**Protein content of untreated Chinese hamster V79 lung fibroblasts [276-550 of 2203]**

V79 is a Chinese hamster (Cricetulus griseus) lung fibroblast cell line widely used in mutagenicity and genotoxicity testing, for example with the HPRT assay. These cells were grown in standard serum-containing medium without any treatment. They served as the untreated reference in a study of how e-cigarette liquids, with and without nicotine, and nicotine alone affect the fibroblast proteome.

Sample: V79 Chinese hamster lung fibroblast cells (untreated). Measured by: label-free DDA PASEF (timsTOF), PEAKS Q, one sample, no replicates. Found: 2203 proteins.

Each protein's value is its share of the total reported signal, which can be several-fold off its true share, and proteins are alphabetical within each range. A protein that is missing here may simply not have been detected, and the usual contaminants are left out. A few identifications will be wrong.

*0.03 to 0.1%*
Adprh (ADP-ribosylhydrolase ARH1); ADSL (Adenylosuccinate lyase); ADSS (Adenylosuccinate synthetase isozyme 2); Ahsa1 (Activator of 90 kDa heat shock protein ATPase homolog 1); AIMP1 (Aminoacyl tRNA synthase complex-interacting multifunctional protein 1); AIMP2 (Aminoacyl tRNA synthase complex-interacting multifunctional protein 2); AK2 (Adenylate kinase 2 mitochondrial); APE (DNA-(apurinic or apyrimidinic site) endonuclease); CCHC (CCHC-type zinc finger); CgPICR_000019 (SAMM50); CgPICR_000395 (Elongation factor 1-beta); CgPICR_000482 (Tubulin alpha chain); CgPICR_000923; CgPICR_001126 (40S ribosomal protein S28); CgPICR_001171 (Dolichyl-diphosphooligosaccharide--protein glycosyltransferase subunit 2); CgPICR_001313 (Alpha-1 4 glucan phosphorylase); CgPICR_001361 (Actin-depolymerizing factor); CgPICR_001709; CgPICR_001852.
CgPICR_001873 (CCT-theta); CgPICR_002096 (60S ribosomal protein L35a); CgPICR_002331; CgPICR_002373; CgPICR_002654 (Thioredoxin-disulfide reductase); CgPICR_002733 (Threonyl-tRNA synthetase); CgPICR_002775 (DAB2); CgPICR_002964 (40S ribosomal protein S23); CgPICR_003199; CgPICR_003524; CgPICR_003610 (Complement component 1 Q subcomponent-binding protein mitochondrial); CgPICR_003787 (Serine hydroxymethyltransferase); CgPICR_003847; CgPICR_003858 (Osteonectin); CgPICR_003950; CgPICR_004281 (60S ribosomal protein L31); CgPICR_004361 (RNA helicase); CgPICR_004497; CgPICR_004913 (Pyruvate dehydrogenase E1 component subunit beta).
CgPICR_004917; CgPICR_006055 (Inositol-1-monophosphatase); CgPICR_006176 (26S proteasome non-ATPase regulatory subunit 6); CgPICR_006372 (Aspartate carbamoyltransferase); CgPICR_006450 (ATP-dependent RNA helicase DDX1); CgPICR_006474 (14-3-3 protein theta); CgPICR_006740 (Pre-mRNA-processing factor 19); CgPICR_006750 (DNA damage-binding protein 1); CgPICR_006995 (YBX1); CgPICR_007053 (Polyadenylate-binding protein); CgPICR_007140; CgPICR_007343 (Succinate dehydrogenase [ubiquinone] iron-sulfur subunit mitochondrial); CgPICR_007415; CgPICR_007613; CgPICR_007622 (Phosphoenolpyruvate carboxykinase (GTP)); CgPICR_007649 (Proteasome subunit beta); CgPICR_007775; CgPICR_007850 (Phosphoglycerate mutase); CgPICR_008884 (Pachytene checkpoint protein 2 homolog).
CgPICR_009662 (Transaldolase); CgPICR_010175 (Fumarate hydratase mitochondrial); CgPICR_010203 (Transgelin); CgPICR_010320; CgPICR_010441; CgPICR_010910 (Coatomer subunit beta); CgPICR_010963 (UQCRC2); CgPICR_011084 (Eukaryotic peptide chain release factor subunit 1); CgPICR_011085; CgPICR_011091; CgPICR_011530; CgPICR_011631 (DNA helicase); CgPICR_011736 (ATP synthase membrane subunit f); CgPICR_011773 (High mobility group protein 1); CgPICR_011849 (40S ribosomal protein S26); CgPICR_012094 (60S ribosomal protein L38); CgPICR_012129; CgPICR_012253 (Endoplasmic reticulum resident protein 29); CgPICR_013026.
CgPICR_013035; CgPICR_013490 (HDGF); CgPICR_013532; CgPICR_013571; CgPICR_014403 (Proteasome subunit beta); CgPICR_014787 (Heterogeneous nuclear ribonucleoproteins A2/B1); CgPICR_014818 (Diadenosine tetraphosphate synthetase); CgPICR_014916 (60 kDa poly(U)-binding-splicing factor); CgPICR_014929 (CYC1); CgPICR_014961 (60S ribosomal protein L8); CgPICR_015069; CgPICR_015165 (SRSF7); CgPICR_015306 (60S ribosomal protein L38); CgPICR_015437; CgPICR_016045 (Ribosomal protein L15); CgPICR_016525 (ELAV-like protein); CgPICR_016929 (60S ribosomal protein L27); CgPICR_016973 (ATP-citrate synthase); CgPICR_017118 (Voltage-dependent anion-selective channel protein 3).
CgPICR_017211; CgPICR_017638; CgPICR_018245; CgPICR_018405 (2-phospho-D-glycerate hydro-lyase); CgPICR_018410 (Ubiquitin carboxyl-terminal hydrolase); CgPICR_018473 (Peptidylprolyl isomerase); CgPICR_018645 (HNRNPL); CgPICR_018701 (PSMD3); CgPICR_018721 (Ribosomal protein L19); CgPICR_018732 (Proteasome subunit beta); CgPICR_019889 (Annexin); CgPICR_019987 (KHSRP); CgPICR_020079 (Dihydrolipoyl dehydrogenase); CgPICR_020972; CgPICR_021541 (Amino acid transporter); Cnbp (CCHC-type zinc finger nucleic acid binding protein); Dkc1 (H/ACA ribonucleoprotein complex subunit DKC1); EIF3I (Eukaryotic translation initiation factor 3 subunit I); EIF6 (Eukaryotic translation initiation factor 6).
G6PD (Glucose-6-phosphate 1-dehydrogenase); GNAI2 (Guanine nucleotide binding protein alpha inhibiting 2); GPI (Glucose-6-phosphate isomerase); H671_1g1151 (Regulator of nonsense transcripts 1-like protein); H671_1g1311 (Annexin); H671_1g1486 (Interleukin enhancer-binding factor 2); H671_1g1694 (Oxoglutarate dehydrogenase (succinyl-transferring)); H671_1g1862 (Growth factor receptor-bound protein 14); H671_1g1958 (Proteasome subunit alpha type); H671_1g1985 (Inosine phosphorylase); H671_1g2193 (Ubiquitin-conjugating enzyme E2 D3-like protein); H671_1g2253 (Heterogeneous nuclear ribonucleoprotein C-like 1-like isoform 2); H671_1g2495 (Vacuolar proton pump subunit B); H671_1g2859 (Glutathione S-transferase); H671_1g2981 (Nucleosome assembly protein 1-like 1 isoform 1); H671_21340 (rRNA 2'-O-methyltransferase fibrillarin-like protein); H671_21513 (Cellular nucleic acid-binding protein isoform 1); H671_21654 (U2 snRNP auxiliary factor large subunit); H671_21690 (Platelet-activating factor acetylhydrolase IB subunit gamma-like protein).
H671_2g5770 (15-oxoprostaglandin 13-reductase); H671_2g5957 (Ras-related protein Rab-2A-like protein); H671_2g6122 (ATPase family AAA domain-containing protein 3); H671_2g6288 (F-actin-capping protein subunit beta); H671_2g6350 (Prelamin-A/C-like isoform 1); H671_2g7251 (NADH-cytochrome b5 reductase); H671_3g10026 (RNA-binding protein FUS-like protein); H671_3g10427 (26S proteasome non-ATPase regulatory subunit 13); H671_3g10589 (Histone H1.5-like protein); H671_3g8534 (Sideroflexin-1); H671_3g9396 (Ribonuclease inhibitor); H671_3g9463 (Kinesin-like protein); H671_3g9526 (Phenylalanine--tRNA ligase); H671_3g9859 (RNA helicase); H671_4g12056 (DNA helicase); H671_4g12087 (Ran-specific GTPase-activating protein); H671_4g12516 (Septin-7); H671_4g12986 (RNA helicase); H671_4g13282 (Glutaminyl-tRNA synthetase).
H671_5g13701 (E3 ubiquitin-protein ligase); H671_5g13702 (Myelin expression factor 2); H671_5g14835 (Peroxiredoxin-6-like protein); H671_6g15509 (Eukaryotic translation initiation factor 2 subunit 2); H671_6g16114 (APC-binding protein EB1); H671_7g18194 (Nucleoside diphosphate kinase); H671_7g18546 (60S ribosomal protein L23); H671_8g19416 (Serine-threonine kinase receptor-associated protein); H671_8g19567 (Methenyltetrahydrofolate cyclohydrolase); H671_xg19889 (Eukaryotic translation initiation factor 4C); H671_xg19977 (Apoptosis-inducing factor 1); H671_xg20122 (Non-POU domain-containing octamer-binding protein); I79_000004 (ATP synthase subunit gamma); I79_000043 (3-beta-hydroxysterol Delta (14)-reductase); I79_000157 (HECT-type E3 ubiquitin transferase); I79_000256 (Cytochrome c oxidase subunit 4); I79_000940 (ATP synthase subunit d mitochondrial); I79_001267 (Calcium-binding mitochondrial carrier protein Aralar1); I79_001394 (Putative ribosomal RNA methyltransferase NOP2).
I79_001417 (2-phospho-D-glycerate hydro-lyase); I79_002147 (Eukaryotic peptide chain release factor GTP-binding subunit ERF3B); I79_002331 (Actin-related protein 2/3 complex subunit 4); I79_002708 (Formylglycinamide ribonucleotide amidotransferase); I79_003032 (Caprin-1); I79_003415 (Phosphoglycerate mutase 1); I79_003541 (H(+)-transporting two-sector ATPase); I79_003570 (Isocitrate dehydrogenase); I79_003577 (Proteasome subunit alpha type); I79_003809 (EH domain-containing protein 4); I79_004135 (60S ribosomal protein L21); I79_004454 (Programmed cell death 6-interacting protein); I79_006630 (Guanine nucleotide-binding protein G(I) alpha-2 subunit); I79_006913 (Importin subunit alpha); I79_007024 (Elongator complex protein 1); I79_007181 (Proteasome subunit beta); I79_007525 (RNA-binding protein 39); I79_008289 (26S proteasome non-ATPase regulatory subunit 12); I79_008542 (Importin-4).
I79_008649 (T-complex protein 1 subunit delta); I79_008715 (Histone H1.1); I79_009138 (Catenin alpha-1); I79_009588 (Hepatoma-derived growth factor); I79_009882 (Elongation factor 1-alpha); I79_010006 (Annexin); I79_010394 (Coatomer subunit gamma); I79_010870 (Glycine--tRNA ligase); I79_011130 (Peptidyl-prolyl cis-trans isomerase); I79_011736 (Proteasome activator complex subunit 3); I79_013473 (Prostaglandin E synthase 3); I79_013775 (Proteasome subunit alpha type); I79_014035 (Glycerol-3-phosphate dehydrogenase); I79_014957 (Matrin-3); I79_015000 (Cell division control protein 2-like); I79_015493 (Estradiol 17-beta-dehydrogenase 12); I79_015602 (Ras-related protein Rab-14); I79_016691 (26S proteasome non-ATPase regulatory subunit 7); I79_017805 (Eukaryotic translation initiation factor 4 gamma 1).
I79_017867 (Prolyl endopeptidase); I79_017958 (Ribonuclease inhibitor); I79_018582 (Hsc70-interacting protein); I79_020107 (Hypoxia up-regulated protein 1); I79_021090 (Phenylalanyl-tRNA synthetase beta subunit); I79_021281 (von Willebrand factor A domain-containing protein 5A); I79_022299 (14-3-3 protein theta); I79_023568 (ATP synthase subunit b); I79_023763 (Cysteinyl-tRNA synthetase); I79_024610 (Protein transport protein Sec31A); LOC100752904 (H1.2 linker histone, cluster member); METAP2 (Methionine aminopeptidase 2); Mif (Macrophage migration inhibitory factor); NSF (Vesicle-fusing ATPase); Pdia3 (Protein disulfide-isomerase); Ppp2r1a (Serine/threonine-protein phosphatase 2A 65 kDa regulatory subunit A alpha isoform isoform X2); Prdx4 (thioredoxin-dependent peroxiredoxin); Psmc1 (26S proteasome regulatory subunit 4); Psme1 (Proteasome activator complex subunit 1).
Rab1a (small monomeric GTPase); Rpl26 (Large ribosomal subunit protein uL24); RTCB (RNA-splicing ligase RtcB homolog); Slc25a11 (Mitochondrial 2-oxoglutarate/malate carrier protein); Tmem43 (Transmembrane protein 43); Txnl1 (Thioredoxin-like protein 1); Uap1 (UDP-N-acetylhexosamine pyrophosphorylase); Wars1 (Tryptophan--tRNA ligase, cytoplasmic); Ywhah (14-3-3 protein eta isoform X2).

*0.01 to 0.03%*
CgPICR_003927; CgPICR_004624 (Histone acetyltransferase type B catalytic subunit); CgPICR_006231 (Glutamate dehydrogenase (NAD(P)(+))); CgPICR_006397 (Enoyl-CoA hydratase); CgPICR_007192 (RCC1); CgPICR_007241 (Stathmin); CgPICR_008378 (Dihydrolipoyllysine-residue succinyltransferase component of 2-oxoglutarate dehydrogenase complex mitochondrial); CgPICR_009031 (60S ribosomal protein L38); CgPICR_012587 (60S ribosomal protein L17); CgPICR_013822 (S-adenosylmethionine synthase); CgPICR_013985 (HECT-type E3 ubiquitin transferase); CgPICR_016817; CgPICR_020542 (Nucleoside diphosphate kinase); CgPICR_020993; CgPICR_021286 (Sepiapterin reductase); CHCR1 (Carbonyl reductase 1); CHCR2 (Carbonyl reductase (NADPH)); Dbi (Acyl-CoA-binding protein); H671_1g3232 (Ubiquitinyl hydrolase 1); H671_1g3433 (Ras GTPase-activating protein-binding protein 2 isoform 1); H671_21728 (NEDD8-conjugating enzyme Ubc12-like protein); H671_2g6078 (Malic enzyme); H671_2g6450 (1-alkyl-2-acetylglycerophosphocholine esterase); H671_2g6483 (Splicing factor 3B subunit 1); H671_3g10080 (RNA-binding protein 14); H671_4g11901 (Ras-related C3 botulinum toxin substrate 1-like protein); H671_5g14874 (Nicotinamide phosphoribosyltransferase).
I79_001282 (Obg-like ATPase 1); I79_004073 (Eukaryotic translation initiation factor 2 subunit 1); I79_008773 (Splicing factor 3A subunit 3); I79_009418 (Dihydrolipoamide acetyltransferase component of pyruvate dehydrogenase complex); I79_013014 (Small nuclear ribonucleoprotein E); I79_013967 (Signal sequence receptor subunit delta); I79_016807 (Acetyl-CoA acetyltransferase mitochondrial); I79_017418 (Developmentally-regulated GTP-binding protein 1); I79_018833 (Coatomer subunit delta); SNRPD1 (Small nuclear ribonucleoprotein Sm D1); SUCLG2 (Succinate--CoA ligase).